**CD630_13110, Rna-binding protein in Clostridioides difficile [W8W0T8]**

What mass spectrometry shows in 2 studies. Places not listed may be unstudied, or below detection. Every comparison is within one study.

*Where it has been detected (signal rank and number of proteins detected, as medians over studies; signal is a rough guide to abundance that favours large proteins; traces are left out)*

cultured cells	#990 of 1600 (1 study)
cultured cells (Clostridioides difficile with Agathobacter rectalis)	#1100 of 1700 (1 study)

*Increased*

Clostridioides difficile 630 grown anaerobically in mGAM medium; co-culture with Agathobacter rectalis vs mono-culture: 1.7× (n=4)